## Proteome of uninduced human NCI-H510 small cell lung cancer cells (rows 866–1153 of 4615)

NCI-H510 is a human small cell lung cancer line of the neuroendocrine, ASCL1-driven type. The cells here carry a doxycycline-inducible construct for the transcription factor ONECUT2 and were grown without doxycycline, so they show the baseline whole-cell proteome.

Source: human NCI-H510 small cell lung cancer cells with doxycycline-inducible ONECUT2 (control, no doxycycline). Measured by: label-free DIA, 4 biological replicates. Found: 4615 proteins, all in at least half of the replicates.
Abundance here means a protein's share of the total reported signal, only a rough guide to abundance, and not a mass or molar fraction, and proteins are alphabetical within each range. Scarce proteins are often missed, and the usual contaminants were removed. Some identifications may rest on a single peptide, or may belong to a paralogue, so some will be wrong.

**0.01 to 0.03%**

| gene name | protein name |
| --- | --- |
| AARS2 | Alanine--tRNA ligase, mitochondrial |
| ABHD12 | Lysophosphatidylserine lipase ABHD12 |
| ACADS | Short-chain specific acyl-CoA dehydrogenase, mitochondrial |
| ACADSB | Short/branched chain specific acyl-CoA dehydrogenase, mitochondrial |
| ACTN4 | Alpha-actinin-4 |
| ACTR1A | Alpha-centractin |
| ADISSP | Adipose-secreted signaling protein |
| ADPRS | ADP-ribosylhydrolase ARH3 |
| ALDH9A1 | 4-trimethylaminobutyraldehyde dehydrogenase |
| AP2A1 | AP-2 complex subunit alpha-1 |
| APEH | Acylamino-acid-releasing enzyme |
| APMAP | Adipocyte plasma membrane-associated protein |
| ARPC1B | Actin-related protein 2/3 complex subunit 1B |
| ASS1 | Argininosuccinate synthase |
| ATP5IF1 | ATPase inhibitor, mitochondrial |
| ATP6V0A1 | V-type proton ATPase 116 kDa subunit a 1 |
| B3GALT6 | Beta-1,3-galactosyltransferase 6 |
| BAZ2A | Bromodomain adjacent to zinc finger domain protein 2A |
| BDH1 | D-beta-hydroxybutyrate dehydrogenase, mitochondrial |
| BLVRA | Biliverdin reductase A |
| BMS1 | Ribosome biogenesis protein BMS1 homolog |
| BRI3BP | BRI3-binding protein |
| BYSL | Bystin |
| CAND1 | Cullin-associated NEDD8-dissociated protein 1 |
| CAPNS1 | Calpain small subunit 1 |
| CARS2 | Probable cysteine--tRNA ligase, mitochondrial |
| CCT8 | T-complex protein 1 subunit theta |
| CD2AP | CD2-associated protein |
| CD2BP2 | CD2 antigen cytoplasmic tail-binding protein 2 |
| CHAMP1 | Chromosome alignment-maintaining phosphoprotein 1 |
| CHERP | Calcium homeostasis endoplasmic reticulum protein |
| CHMP1B | Charged multivesicular body protein 1b |
| CIAO1 | Probable cytosolic iron-sulfur protein assembly protein CIAO1 |
| CLNS1A | Methylosome subunit pICln |
| CMAS | N-acylneuraminate cytidylyltransferase |
| CMTR1 | Cap-specific mRNA (nucleoside-2'-O-)-methyltransferase 1 |
| CNP | 2',3'-cyclic-nucleotide 3'-phosphodiesterase |
| COQ5 | 2-methoxy-6-polyprenyl-1,4-benzoquinol methylase, mitochondrial |
| CSTF1 | Cleavage stimulation factor subunit 1 |
| CTNNA1 | Catenin alpha-1 |
| CTPS2 | CTP synthase 2 |
| CTR9 | RNA polymerase-associated protein CTR9 homolog |
| CTSB | Cathepsin B |
| CYB5A | Cytochrome b5 |
| CYB5R1 | NADH-cytochrome b5 reductase 1 |
| CYB5R3 | NADH-cytochrome b5 reductase 3 |
| DAD1 | Dolichyl-diphosphooligosaccharide--protein glycosyltransferase subunit DAD1 |
| DAP3 | Small ribosomal subunit protein mS29 |
| DBN1 | Drebrin |
| DBT | Lipoamide acyltransferase component of branched-chain alpha-keto acid dehydrogenase complex, mitochondrial |
| DCAF7 | DDB1- and CUL4-associated factor 7 |
| DDX56 | Probable ATP-dependent RNA helicase DDX56 |
| DHX16 | Pre-mRNA-splicing factor ATP-dependent RNA helicase DHX16 |
| DHX37 | Probable ATP-dependent RNA helicase DHX37 |
| DIABLO | Diablo IAP-binding mitochondrial protein |
| DNAJB1 | DnaJ homolog subfamily B member 1 |
| DNAJC11 | DnaJ homolog subfamily C member 11 |
| DNAJC3 | DnaJ homolog subfamily C member 3 |
| DNAJC9 | DnaJ homolog subfamily C member 9 |
| DTD1 | D-aminoacyl-tRNA deacylase 1 |
| EHD4 | EH domain-containing protein 4 |
| EIF2B1 | Translation initiation factor eIF2B subunit alpha |
| EIF2B4 | Translation initiation factor eIF2B subunit delta |
| EIF2B5 | Translation initiation factor eIF2B subunit epsilon |
| EIF2S3 | Eukaryotic translation initiation factor 2 subunit 3 |
| EIF3H | Eukaryotic translation initiation factor 3 subunit H |
| EIF3K | Eukaryotic translation initiation factor 3 subunit K |
| ELP1 | Elongator complex protein 1 |
| EMC2 | ER membrane protein complex subunit 2 |
| EMD | Emerin |
| ERI3 | ERI1 exoribonuclease 3 |
| ESD | S-formylglutathione hydrolase |
| ESF1 | ESF1 homolog |
| FTSJ3 | pre-rRNA 2'-O-ribose RNA methyltransferase FTSJ3 |
| FXR2 | RNA-binding protein FXR2 |
| GAA | Lysosomal alpha-glucosidase |
| GATAD2B | Transcriptional repressor p66-beta |
| GEMIN5 | Gem-associated protein 5 |
| GLRX3 | Glutaredoxin-3 |
| GNG5 | Guanine nucleotide-binding protein G(I)/G(S)/G(O) subunit gamma-5 |
| GNL3 | Guanine nucleotide-binding protein-like 3 |
| GPX1 | Glutathione peroxidase 1 |
| GPX2 | Glutathione peroxidase 2 |
| GPX4 | Phospholipid hydroperoxide glutathione peroxidase GPX4 |
| GPX7 | Glutathione peroxidase 7 |
| GRPEL1 | GrpE protein homolog 1, mitochondrial |
| GSN | Gelsolin |
| HDAC1 | Histone deacetylase 1 |
| HDHD5 | Haloacid dehalogenase-like hydrolase domain-containing 5 |
| HEATR1 | HEAT repeat-containing protein 1 |
| HEXA | Beta-hexosaminidase subunit alpha |
| HEXB | Beta-hexosaminidase subunit beta |
| HIBADH | 3-hydroxyisobutyrate dehydrogenase, mitochondrial |
| HMGA1 | High mobility group protein HMG-I/HMG-Y |
| HMGCS1 | Hydroxymethylglutaryl-CoA synthase, cytoplasmic |
| HNRNPH3 | Heterogeneous nuclear ribonucleoprotein H3 |
| HOOK1 | Protein Hook homolog 1 |
| HPDL | 4-hydroxyphenylpyruvate dioxygenase-like protein |
| HSD17B8 | (3R)-3-hydroxyacyl-CoA dehydrogenase |
| HSPA1A/HSPA1B | Heat shock 70 kDa protein 1A |
| HSPA1L | Heat shock 70 kDa protein 1-like |
| IFI30 | Gamma-interferon-inducible lysosomal thiol reductase |
| ILKAP | Integrin-linked kinase-associated serine/threonine phosphatase 2C |
| IMP4 | U3 small nucleolar ribonucleoprotein protein IMP4 |
| INA | Alpha-internexin |
| INCENP | Inner centromere protein |
| IRF2BP1 | Interferon regulatory factor 2-binding protein 1 |
| ISOC1 | Isochorismatase domain-containing protein 1 |
| KEAP1 | Kelch-like ECH-associated protein 1 |
| KIAA2013 | Uncharacterized protein KIAA2013 |
| KLC1 | Kinesin light chain 1 |
| LAMTOR1 | Ragulator complex protein LAMTOR1 |
| LSM4 | U6 snRNA-associated Sm-like protein LSm4 |
| LUC7L3 | Luc7-like protein 3 |
| LZIC | Protein LZIC |
| MAN2B1 | Lysosomal alpha-mannosidase |
| MAPK15 | Mitogen-activated protein kinase 15 |
| MAT2A | S-adenosylmethionine synthase isoform type-2 |
| MCM3 | DNA replication licensing factor MCM3 |
| METAP1 | Methionine aminopeptidase 1 |
| MIX23 | Protein MIX23 |
| MPDU1 | Mannose-P-dolichol utilization defect 1 protein |
| MRPL15 | Large ribosomal subunit protein uL15m |
| MRPL18 | Large ribosomal subunit protein uL18m |
| MRPL23 | Large ribosomal subunit protein uL23m |
| MRPL38 | Large ribosomal subunit protein mL38 |
| MRPL39 | Large ribosomal subunit protein mL39 |
| MRPL58 | Large ribosomal subunit protein mL62 |
| MRPS23 | Small ribosomal subunit protein mS23 |
| MRPS26 | Small ribosomal subunit protein mS26 |
| MRPS28 | Small ribosomal subunit protein bS1m |
| MTA3 | Metastasis-associated protein MTA3 |
| MTCH1 | Mitochondrial carrier homolog 1 |
| MTOR | Serine/threonine-protein kinase mTOR |
| MTPN | Myotrophin |
| MYCBP | c-Myc-binding protein |
| MYO1D | Unconventional myosin-Id |
| NAA15 | N-alpha-acetyltransferase 15, NatA auxiliary subunit |
| NAE1 | NEDD8-activating enzyme E1 regulatory subunit |
| NAXE | NAD(P)H-hydrate epimerase |
| NCAPG | Condensin complex subunit 3 |
| NCKAP1 | Nck-associated protein 1 |
| NCLN | BOS complex subunit NCLN |
| NCSTN | Nicastrin |
| NDUFA4 | Cytochrome c oxidase subunit NDUFA4 |
| NDUFA6 | NADH dehydrogenase [ubiquinone] 1 alpha subcomplex subunit 6 |
| NDUFS2 | NADH dehydrogenase [ubiquinone] iron-sulfur protein 2, mitochondrial |
| NDUFS7 | NADH dehydrogenase [ubiquinone] iron-sulfur protein 7, mitochondrial |
| NDUFS8 | NADH dehydrogenase [ubiquinone] iron-sulfur protein 8, mitochondrial |
| NIBAN2 | Protein Niban 2 |
| NIPBL | Nipped-B-like protein |
| NIPSNAP3A | Protein NipSnap homolog 3A |
| NKRF | NF-kappa-B-repressing factor |
| NOC2L | Nucleolar complex protein 2 homolog |
| NOP10 | H/ACA ribonucleoprotein complex subunit 3 |
| NPLOC4 | Nuclear protein localization protein 4 homolog |
| NPTX1 | Neuronal pentraxin-1 |
| NTPCR | Cancer-related nucleoside-triphosphatase |
| NUCB2 | Nucleobindin-2 |
| NUP153 | Nuclear pore complex protein Nup153 |
| NUP160 | Nuclear pore complex protein Nup160 |
| NUP62 | Nuclear pore glycoprotein p62 |
| NUP93 | Nuclear pore complex protein Nup93 |
| NUP98 | Nuclear pore complex protein Nup98-Nup96 |
| NXF1 | Nuclear RNA export factor 1 |
| OSBP | Oxysterol-binding protein 1 |
| OSBPL11 | Oxysterol-binding protein-related protein 11 |
| OTUB1 | Ubiquitin thioesterase OTUB1 |
| PACSIN2 | Protein kinase C and casein kinase substrate in neurons protein 2 |
| PALS2 | Protein PALS2 |
| PCYOX1 | Prenylcysteine oxidase 1 |
| PDE12 | 2',5'-phosphodiesterase 12 |
| PEF1 | Peflin |
| PES1 | Pescadillo homolog |
| PGK2 | Phosphoglycerate kinase 2 |
| PGM1 | Phosphoglucomutase-1 |
| PGRMC1 | Membrane-associated progesterone receptor component 1 |
| PHF5A | PHD finger-like domain-containing protein 5A |
| PHIP | PH-interacting protein |
| PIN1 | Peptidyl-prolyl cis-trans isomerase NIMA-interacting 1 |
| PIR | Pirin |
| PLD3 | 5'-3' exonuclease PLD3 |
| POGZ | Pogo transposable element with ZNF domain |
| POLDIP2 | Polymerase delta-interacting protein 2 |
| POP1 | Ribonucleases P/MRP protein subunit POP1 |
| PPIE | Peptidyl-prolyl cis-trans isomerase E |
| PPP1CC | Serine/threonine-protein phosphatase PP1-gamma catalytic subunit |
| PREP | Prolyl endopeptidase |
| PRKAA1 | 5'-AMP-activated protein kinase catalytic subunit alpha-1 |
| PRKAR1A | cAMP-dependent protein kinase type I-alpha regulatory subunit |
| PSAT1 | Phosphoserine aminotransferase |
| PSIP1 | PC4 and SFRS1-interacting protein |
| PSMB7 | Proteasome subunit beta type-7 |
| PSMC1 | 26S proteasome regulatory subunit 4 |
| PSMC2 | 26S proteasome regulatory subunit 7 |
| PSMD7 | 26S proteasome non-ATPase regulatory subunit 7 |
| PTGES2 | Prostaglandin E synthase 2 |
| PTRH2 | Peptidyl-tRNA hydrolase 2, mitochondrial |
| PUM3 | Pumilio homolog 3 |
| PUS1 | Pseudouridylate synthase 1 homolog |
| PWP2 | Periodic tryptophan protein 2 homolog |
| RAB1B | Ras-related protein Rab-1B |
| RAD50 | DNA repair protein RAD50 |
| RBBP5 | Retinoblastoma-binding protein 5 |
| RBBP7 | Histone-binding protein RBBP7 |
| RBM15 | RNA-binding protein 15 |
| RBM25 | RNA-binding protein 25 |
| RBM47 | RNA-binding protein 47 |
| RBMXL1 | RNA binding motif protein, X-linked-like-1 |
| RDH14 | Retinol dehydrogenase 14 |
| RIF1 | Telomere-associated protein RIF1 |
| RPA2 | Replication protein A 32 kDa subunit |
| RPA3 | Replication protein A 14 kDa subunit |
| RPL15 | Large ribosomal subunit protein eL15 |
| RPS3 | Small ribosomal subunit protein uS3 |
| RRP1 | Ribosomal RNA processing protein 1 homolog A |
| RTRAF | RNA transcription, translation and transport factor protein |
| SCAF4 | SR-related and CTD-associated factor 4 |
| SCAMP1 | Secretory carrier-associated membrane protein 1 |
| SEC11C | Signal peptidase complex catalytic subunit SEC11C |
| SEC13 | Protein SEC13 homolog |
| SEC16A | Protein transport protein Sec16A |
| SEH1L | Nucleoporin SEH1 |
| SF3A1 | Splicing factor 3A subunit 1 |
| SF3B4 | Splicing factor 3B subunit 4 |
| SF3B5 | Splicing factor 3B subunit 5 |
| SGPL1 | Sphingosine-1-phosphate lyase 1 |
| SKIC8 | Superkiller complex protein 8 |
| SLC2A1 | Solute carrier family 2, facilitated glucose transporter member 1 |
| SLC35B2 | Adenosine 3'-phospho 5'-phosphosulfate transporter 1 |
| SLTM | SAFB-like transcription modulator |
| SMC5 | Structural maintenance of chromosomes protein 5 |
| SNCG | Gamma-synuclein |
| SORD | Sorbitol dehydrogenase |
| SPTBN2 | Spectrin beta chain, non-erythrocytic 2 |
| SRRM1 | Serine/arginine repetitive matrix protein 1 |
| SRSF4 | Serine/arginine-rich splicing factor 4 |
| SRSF5 | Serine/arginine-rich splicing factor 5 |
| STAG2 | Cohesin subunit SA-2 |
| STARD10 | START domain-containing protein 10 |
| STMN1 | Stathmin |
| STRN | Striatin |
| SUB1 | Activated RNA polymerase II transcriptional coactivator p15 |
| SUGP2 | SURP and G-patch domain-containing protein 2 |
| SURF4 | Surfeit locus protein 4 |
| SYMPK | Symplekin |
| TACO1 | Translational activator of cytochrome c oxidase 1 |
| TAGLN2 | Transgelin-2 |
| TBCC | Tubulin-specific chaperone C |
| TBL2 | Transducin beta-like protein 2 |
| THOC1 | THO complex subunit 1 |
| THOC2 | THO complex subunit 2 |
| THOC3 | THO complex subunit 3 |
| TICAM2/TMED7 | TIR domain-containing adapter molecule 2 |
| TIMM8B | Mitochondrial import inner membrane translocase subunit Tim8 B |
| TM9SF3 | Transmembrane 9 superfamily member 3 |
| TM9SF4 | Transmembrane 9 superfamily member 4 |
| TMCO1 | Calcium load-activated calcium channel |
| TMED5 | Transmembrane emp24 domain-containing protein 5 |
| TMEM205 | Transmembrane protein 205 |
| TMOD3 | Tropomodulin-3 |
| TOMM40 | Mitochondrial import receptor subunit TOM40 homolog |
| TPP2 | Tripeptidyl-peptidase 2 |
| TPX2 | Targeting protein for Xklp2 |
| TRMT10C | tRNA methyltransferase 10 homolog C |
| TRRAP | Transformation/transcription domain-associated protein |
| TRUB1 | Pseudouridylate synthase TRUB1 |
| TSNAX | Translin-associated protein X |
| TSPYL5 | Testis-specific Y-encoded-like protein 5 |
| TSR1 | Pre-rRNA-processing protein TSR1 homolog |
| TXNRD1 | Thioredoxin reductase 1, cytoplasmic |
| U2SURP | U2 snRNP-associated SURP motif-containing protein |
| UBE2N | Ubiquitin-conjugating enzyme E2 N |
| UBE2Z | Ubiquitin-conjugating enzyme E2 Z |
| UBL5 | Ubiquitin-like protein 5 |
| UBR4 | E3 ubiquitin-protein ligase UBR4 |
| UCK2 | Uridine-cytidine kinase 2 |
| UFC1 | Ubiquitin-fold modifier-conjugating enzyme 1 |
| UHRF1 | E3 ubiquitin-protein ligase UHRF1 |
| USO1 | General vesicular transport factor p115 |
| UTP20 | Small subunit processome component 20 homolog |
| UTP25 | U3 small nucleolar RNA-associated protein 25 homolog |
| VASP | Vasodilator-stimulated phosphoprotein |
| VPS26A | Vacuolar protein sorting-associated protein 26A |
| WDR3 | WD repeat-containing protein 3 |
| XAB2 | Pre-mRNA-splicing factor SYF1 |
| YTHDC1 | YTH domain-containing protein 1 |
| ZFYVE26 | Zinc finger FYVE domain-containing protein 26 |